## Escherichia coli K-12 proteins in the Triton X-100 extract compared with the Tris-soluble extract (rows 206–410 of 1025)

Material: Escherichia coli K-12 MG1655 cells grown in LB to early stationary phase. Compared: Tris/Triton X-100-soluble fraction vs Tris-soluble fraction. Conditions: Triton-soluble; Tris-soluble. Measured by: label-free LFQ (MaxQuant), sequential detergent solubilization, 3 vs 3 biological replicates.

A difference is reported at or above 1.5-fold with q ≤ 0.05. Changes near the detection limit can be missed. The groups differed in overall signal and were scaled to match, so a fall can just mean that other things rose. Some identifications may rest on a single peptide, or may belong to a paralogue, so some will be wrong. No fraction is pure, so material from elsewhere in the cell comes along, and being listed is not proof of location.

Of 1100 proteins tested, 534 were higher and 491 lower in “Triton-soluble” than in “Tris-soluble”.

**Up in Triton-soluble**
ffh, Signal recognition particle protein [P0AGD7] — 17x, q=6e-06
accD, Acetyl-coenzyme A carboxylase carboxyl transferase subunit beta [P0A9Q5] — 16x, q=9e-07
nlpD, Murein hydrolase activator NlpD [P0ADA3] — 15x, q=9e-07
dadA, D-amino acid dehydrogenase [P0A6J5] — 15x, q=1e-06
nuoF, NADH-quinone oxidoreductase subunit F [P31979] — 15x, q=2e-06
nuoG, NADH-quinone oxidoreductase subunit G [P33602] — 14x, q=2e-06
yggE, Uncharacterized protein YggE [P0ADS6] — 14x, q=9e-06
fruB, Multiphosphoryl transfer protein [P69811] — 14x, q=2e-06
ubiE, Ubiquinone/menaquinone biosynthesis C-methyltransferase UbiE [P0A887] — 14x, q=7e-06
ibpB, Small heat shock protein IbpB [P0C058] — 13x, q=2e-05
dxs, 1-deoxy-D-xylulose-5-phosphate synthase [P77488] — 13x, q=9e-07
ftsY, Signal recognition particle receptor FtsY [P10121] — 12x, q=7e-07
glpC, Anaerobic glycerol-3-phosphate dehydrogenase subunit C [P0A996] — 11x, q=4e-06
nuoE, NADH-quinone oxidoreductase subunit E [P0AFD1] — 9.7x, q=5e-06
degP, Periplasmic serine endoprotease DegP [P0C0V0] — 9.6x, q=9e-07
ubiK, Ubiquinone biosynthesis accessory factor UbiK [Q46868] — 9.6x, q=1e-06
rplE, Large ribosomal subunit protein uL5 [P62399] — 8.8x, q=6e-07
rplJ, Large ribosomal subunit protein uL10 [P0A7J3] — 8.6x, q=5e-07
ompC, Outer membrane porin C [P06996] — 8.6x, q=0.0001
hyaA, Hydrogenase-1 small chain [P69739] — 8.5x, q=5e-05
degQ, Periplasmic pH-dependent serine endoprotease DegQ [P39099] — 7.8x, q=3e-06
glcD, Glycolate oxidase subunit GlcD [P0AEP9] — 7.8x, q=0.0007
rpsJ, Small ribosomal subunit protein uS10 [P0A7R5] — 7.7x, q=5e-07
mreB, Cell shape-determining protein MreB [P0A9X4] — 7.5x, q=2e-05
ansB, L-asparaginase 2 [P00805] — 6.9x, q=2e-06
rplL, Large ribosomal subunit protein bL12 [P0A7K2] — 6.6x, q=1e-05
uspG, Universal stress protein UP12 [P39177] — 6.4x, q=1e-05
recA, Protein RecA [P0A7G6] — 6.3x, q=3e-06
prc, Tail-specific protease [P23865] — 6.1x, q=7e-06
malE, Maltose/maltodextrin-binding periplasmic protein [P0AEX9] — 6x, q=6e-06
surA, Chaperone SurA [P0ABZ6] — 5.9x, q=3e-05
hypE, Carbamoyl dehydratase HypE [P24193] — 5.8x, q=0.0001
ftsZ, Cell division protein FtsZ [P0A9A6] — 5.8x, q=2e-06
rpsT, Small ribosomal subunit protein bS20 [P0A7U7] — 5x, q=6e-05
hyaB, Hydrogenase-1 large chain [P0ACD8] — 4.9x, q=2e-05
tdcB, L-threonine dehydratase catabolic TdcB [P0AGF6] — 4.8x, q=7e-06
ykgG, Uncharacterized protein YkgG [P77433] — 4.8x, q=5e-06
rbsB, Ribose import binding protein RbsB [P02925] — 4.5x, q=6e-06
skp, Chaperone protein Skp [P0AEU7] — 4.3x, q=2e-05
hsdM, Type I restriction enzyme EcoKI methylase subunit [P08957] — 4.2x, q=0.0003
secA, Protein translocase subunit SecA [P10408] — 4.1x, q=0.0004
cpoB, Cell division coordinator CpoB [P45955] — 4.1x, q=8e-05
ydgH, Protein YdgH [P76177] — 4x, q=5e-06
minD, Septum site-determining protein MinD [P0AEZ3] — 3.9x, q=3e-05
zraP, Signaling pathway modulator ZraP [P0AAA9] — 3.9x, q=0.001
uspF, Universal stress protein F [P37903] — 3.8x, q=6e-05
cfa, Cyclopropane-fatty-acyl-phospholipid synthase [P0A9H7] — 3.8x, q=4e-05
sra, Stationary-phase-induced ribosome-associated protein [P68191] — 3.7x, q=0.003
hldE, Bifunctional protein HldE [P76658] — 3.6x, q=0.0001
rpsB, Small ribosomal subunit protein uS2 [P0A7V0] — 3.6x, q=7e-06
malT, HTH-type transcriptional regulator MalT [P06993] — 3.4x, q=0.0007

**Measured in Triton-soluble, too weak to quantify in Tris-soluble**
oppB, Oligopeptide transport system permease protein OppB [P0AFH2] — 3/3 replicates
yhjG, AsmA family protein YhjG [P37645] — 3/3 replicates
lolB, Outer-membrane lipoprotein LolB [P61320] — 3/3 replicates
tatB, Sec-independent protein translocase protein TatB [P69425] — 3/3 replicates
srlE, PTS system glucitol/sorbitol-specific EIIB component [P56580] — 3/3 replicates
pyrD, Dihydroorotate dehydrogenase (quinone) [P0A7E1] — 3/3 replicates
tolC, Outer membrane protein TolC [P02930] — 3/3 replicates
msbA, ATP-dependent lipid A-core flippase [P60752] — 3/3 replicates
potA, Spermidine/putrescine import ATP-binding protein PotA [P69874] — 3/3 replicates
plsB, Glycerol-3-phosphate acyltransferase [P0A7A7] — 3/3 replicates
mdoH, Glucans biosynthesis glucosyltransferase H [P62517] — 3/3 replicates
yajC, Sec translocon accessory complex subunit YajC [P0ADZ7] — 3/3 replicates
hemY, Protein HemY [P0ACB7] — 3/3 replicates
fruA, PTS system fructose-specific EIIB'BC component [P20966] — 3/3 replicates
ybaL, Putative cation/proton antiporter YbaL [P39830] — 3/3 replicates
yfhM, Alpha-2-macroglobulin [P76578] — 3/3 replicates
gntT, High-affinity gluconate transporter [P39835] — 3/3 replicates
dcuB, Anaerobic C4-dicarboxylate transporter DcuB [P0ABN9] — 3/3 replicates
murG, UDP-N-acetylglucosamine--N-acetylmuramyl-(pentapeptide) pyrophosphoryl-undecaprenol N-acetylglucosamine transferase [P17443] — 3/3 replicates
yicH, AsmA family protein YicH [P31433] — 3/3 replicates
mscL, Large-conductance mechanosensitive channel [P0A742] — 3/3 replicates
fdnH, Formate dehydrogenase, nitrate-inducible, iron-sulfur subunit [P0AAJ3] — 3/3 replicates
lpoB, Penicillin-binding protein activator LpoB [P0AB38] — 3/3 replicates
loiP, Metalloprotease LoiP [P25894] — 3/3 replicates
frdC, Fumarate reductase subunit C [P0A8Q0] — 3/3 replicates
dctA, Aerobic C4-dicarboxylate transport protein [P0A830] — 3/3 replicates
oppC, Oligopeptide transport system permease protein OppC [P0AFH6] — 3/3 replicates
ynfE, Putative dimethyl sulfoxide reductase chain YnfE [P77374] — 3/3 replicates
malF, Maltose/maltodextrin transport system permease protein MalF [P02916] — 3/3 replicates
secG, Protein-export membrane protein SecG [P0AG99] — 3/3 replicates
htpX, Protease HtpX [P23894] — 3/3 replicates
mipA, MltA-interacting protein [P0A908] — 3/3 replicates
wecG, UDP-N-acetyl-D-mannosaminuronic acid transferase [P27836] — 3/3 replicates
tdcC, Threonine/serine transporter TdcC [P0AAD8] — 3/3 replicates
fadL, Long-chain fatty acid transport protein [P10384] — 3/3 replicates
mrcA, Penicillin-binding protein 1A [P02918] — 3/3 replicates
rseP, Regulator of sigma-E protease RseP [P0AEH1] — 3/3 replicates
cyoB, Cytochrome bo(3) ubiquinol oxidase subunit 1 [P0ABI8] — 3/3 replicates
gadC, Glutamate/gamma-aminobutyrate antiporter [P63235] — 3/3 replicates
yfgM, Ancillary SecYEG translocon subunit [P76576] — 3/3 replicates
pitA, Low-affinity inorganic phosphate transporter PitA [P0AFJ7] — 3/3 replicates
pal, Peptidoglycan-associated lipoprotein [P0A912] — 3/3 replicates
cdh, CDP-diacylglycerol pyrophosphatase [P06282] — 3/3 replicates
nuoA, NADH-quinone oxidoreductase subunit A [P0AFC3] — 3/3 replicates
rlpA, Endolytic peptidoglycan transglycosylase RlpA [P10100] — 3/3 replicates
nlpE, Lipoprotein NlpE [P40710] — 3/3 replicates
ccp, Cytochrome c peroxidase Ccp [P37197] — 3/3 replicates
yfeY, Uncharacterized protein YfeY [P76537] — 3/3 replicates
cstA, Peptide transporter CstA [P15078] — 3/3 replicates
zipA, Cell division protein ZipA [P77173] — 3/3 replicates
yqjE, Inner membrane protein YqjE [P64585] — 3/3 replicates

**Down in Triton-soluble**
ackA, Acetate kinase [P0A6A3] — 10x, q=0.0001
pyrG, CTP synthase [P0A7E5] — 10x, q=1e-06
wrbA, NAD(P)H dehydrogenase (quinone) [P0A8G6] — 9.9x, q=8e-06
lysU, Lysine--tRNA ligase, heat inducible [P0A8N5] — 9.7x, q=6e-05
tsf, Elongation factor Ts [P0A6P1] — 9.5x, q=3e-06
purB, Adenylosuccinate lyase [P0AB89] — 9.3x, q=6e-05
gabD, Succinate-semialdehyde dehydrogenase [NADP(+)] GabD [P25526] — 9.1x, q=0.0004
katG, Catalase-peroxidase [P13029] — 9.1x, q=9e-07
ispG, 4-hydroxy-3-methylbut-2-en-1-yl diphosphate synthase (flavodoxin) [P62620] — 8.9x, q=2e-05
dksA, RNA polymerase-binding transcription factor DksA [P0ABS1] — 8.8x, q=3e-06
ucpA, Oxidoreductase UcpA [P37440] — 8.7x, q=1e-05
grcA, Autonomous glycyl radical cofactor [P68066] — 8.6x, q=3e-07
fabI, Enoyl-[acyl-carrier-protein] reductase [NADH] FabI [P0AEK4] — 8.6x, q=0.0003
ihfA, Integration host factor subunit alpha [P0A6X7] — 8x, q=2e-06
rpsR, Small ribosomal subunit protein bS18 [P0A7T7] — 7.8x, q=2e-06
osmY, Osmotically-inducible protein Y [P0AFH8] — 7.8x, q=6e-07
metG, Methionine--tRNA ligase [P00959] — 7.7x, q=0.0002
ydfZ, Putative selenoprotein YdfZ [P64463] — 7.6x, q=6e-06
gyrA, DNA gyrase subunit A [P0AES4] — 7.5x, q=9e-06
pmbA, Metalloprotease PmbA [P0AFK0] — 7.3x, q=4e-06
thrS, Threonine--tRNA ligase [P0A8M3] — 7.2x, q=3e-06
rplB, Large ribosomal subunit protein uL2 [P60422] — 7.2x, q=0.0001
tpiA, Triosephosphate isomerase [P0A858] — 7.2x, q=0.0001
tpx, Thiol peroxidase [P0A862] — 6.8x, q=3e-05
aceA, Isocitrate lyase [P0A9G6] — 6.5x, q=4e-06
nfuA, Fe/S biogenesis protein NfuA [P63020] — 6.4x, q=3e-05
kdsA, 2-dehydro-3-deoxyphosphooctonate aldolase [P0A715] — 6.4x, q=0.003
typA, Translational GTPase TypA [A0A387D9C4] — 6.4x, q=2e-06
gltA, Citrate synthase [P0ABH7] — 6.3x, q=9e-07
rpsA, Small ribosomal subunit protein bS1 [P0AG67] — 6.1x, q=9e-05
gatA, PTS system galactitol-specific EIIA component [P69828] — 6x, q=2e-05
proQ, RNA chaperone ProQ [P45577] — 5.9x, q=1e-05
tnaA, Tryptophanase [P0A853] — 5.8x, q=2e-06
arcA, Aerobic respiration control protein ArcA [P0A9Q1] — 5.7x, q=0.0004
pykA, Pyruvate kinase II [P21599] — 5.7x, q=2e-06
pgk, Phosphoglycerate kinase [P0A799] — 5.6x, q=4e-06
hslO, 33 kDa chaperonin [P0A6Y5] — 5.6x, q=0.002
acnA, Aconitate hydratase A [P25516] — 5.5x, q=4e-05
pta, Phosphate acetyltransferase [P0A9M8] — 5.4x, q=1e-06
fabG, 3-oxoacyl-[acyl-carrier-protein] reductase FabG [P0AEK2] — 5.3x, q=6e-05
trxA, Thioredoxin 1 [P0AA25] — 5.3x, q=3e-05
tdcE, PFL-like enzyme TdcE [P42632] — 5.3x, q=8e-06
rpoA, DNA-directed RNA polymerase subunit alpha [P0A7Z4] — 4.9x, q=2e-05
prfB, Peptide chain release factor RF2 [P07012] — 4.7x, q=0.001
metK, S-adenosylmethionine synthase [P0A817] — 4.5x, q=3e-05
htpG, Chaperone protein HtpG [P0A6Z3] — 4.3x, q=6e-06
asnA, Aspartate--ammonia ligase [P00963] — 4.2x, q=0.0006
trpS, Tryptophan--tRNA ligase [P00954] — 4.1x, q=0.002
rpsH, Small ribosomal subunit protein uS8 [P0A7W7] — 4.1x, q=2e-06
clpB, Chaperone protein ClpB [P63284] — 3.9x, q=7e-06
pflB, Formate acetyltransferase 1 [P09373] — 3.9x, q=3e-06

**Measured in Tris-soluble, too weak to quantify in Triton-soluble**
yfeX, Dye-decolorizing peroxidase YfeX [P76536] — 3/3 replicates
topA, DNA topoisomerase 1 [P06612] — 3/3 replicates
pepD, Cytosol non-specific dipeptidase [P15288] — 3/3 replicates
rraA, Regulator of ribonuclease activity A [P0A8R0] — 3/3 replicates
galM, Aldose 1-epimerase [P0A9C3] — 3/3 replicates
gmhA, Phosphoheptose isomerase [P63224] — 3/3 replicates
apt, Adenine phosphoribosyltransferase [P69503] — 3/3 replicates
pepB, Peptidase B [P37095] — 3/3 replicates
speA, Biosynthetic arginine decarboxylase [P21170] — 3/3 replicates
rnb, Exoribonuclease 2 [P30850] — 3/3 replicates
cysS, Cysteine--tRNA ligase [P21888] — 3/3 replicates
ddlA, D-alanine--D-alanine ligase A [P0A6J8] — 3/3 replicates
rfbB, dTDP-glucose 4,6-dehydratase 1 [P37759] — 3/3 replicates
fur, Ferric uptake regulation protein [P0A9A9] — 3/3 replicates
yicC, Endoribonuclease YicC [P23839] — 3/3 replicates
yeaD, Putative glucose-6-phosphate 1-epimerase [P39173] — 3/3 replicates
fabH, Beta-ketoacyl-[acyl-carrier-protein] synthase III [P0A6R0] — 3/3 replicates
trxB, Thioredoxin reductase [P0A9P4] — 3/3 replicates
iscU, Iron-sulfur cluster assembly scaffold protein IscU [P0ACD4] — 3/3 replicates
gor, Glutathione reductase [P06715] — 3/3 replicates
menB, 1,4-dihydroxy-2-naphthoyl-CoA synthase [P0ABU0] — 3/3 replicates
rpoZ, DNA-directed RNA polymerase subunit omega [P0A800] — 3/3 replicates
pepP, Xaa-Pro aminopeptidase [P15034] — 3/3 replicates
yeeN, Probable transcriptional regulatory protein YeeN [P0A8A2] — 3/3 replicates
pfkB, ATP-dependent 6-phosphofructokinase isozyme 2 [P06999] — 3/3 replicates
fumB, Fumarate hydratase class I, anaerobic [P14407] — 3/3 replicates
ribC, Riboflavin synthase [P0AFU8] — 3/3 replicates
sodC, Superoxide dismutase [Cu-Zn] [P0AGD1] — 3/3 replicates
asd, Aspartate-semialdehyde dehydrogenase [P0A9Q9] — 3/3 replicates
frmA, S-(hydroxymethyl)glutathione dehydrogenase [P25437] — 3/3 replicates
aldB, Aldehyde dehydrogenase B [P37685] — 3/3 replicates
lrp, Leucine-responsive regulatory protein [P0ACJ0] — 3/3 replicates
sseA, 3-mercaptopyruvate sulfurtransferase [P31142] — 3/3 replicates
yajO, 1-deoxyxylulose-5-phosphate synthase YajO [P77735] — 3/3 replicates
yjdM, Protein YjdM [P0AFJ1] — 3/3 replicates
rapA, RNA polymerase-associated protein RapA [P60240] — 3/3 replicates
uxaC, Uronate isomerase [P0A8G3] — 3/3 replicates
nfsA, Oxygen-insensitive NADPH nitroreductase [P17117] — 3/3 replicates
ldhA, D-lactate dehydrogenase [P52643] — 3/3 replicates
glaH, Glutarate 2-hydroxylase [P76621] — 3/3 replicates
ycfP, UPF0227 protein YcfP [P0A8E1] — 3/3 replicates
cspD, Cold shock-like protein CspD [P0A968] — 3/3 replicates
thrC, Threonine synthase [P00934] — 3/3 replicates
yggX, Probable Fe(2+)-trafficking protein [P0A8P3] — 3/3 replicates
proA, Gamma-glutamyl phosphate reductase [P07004] — 3/3 replicates
dapA, 4-hydroxy-tetrahydrodipicolinate synthase [P0A6L2] — 3/3 replicates
yciN, Protein YciN [P0AB61] — 3/3 replicates
glnS, Glutamine--tRNA ligase [P00962] — 3/3 replicates
murA, UDP-N-acetylglucosamine 1-carboxyvinyltransferase [P0A749] — 3/3 replicates
ihfB, Integration host factor subunit beta [P0A6Y1] — 3/3 replicates
rihA, Pyrimidine-specific ribonucleoside hydrolase RihA [P41409] — 3/3 replicates
der, GTPase Der [P0A6P5] — 3/3 replicates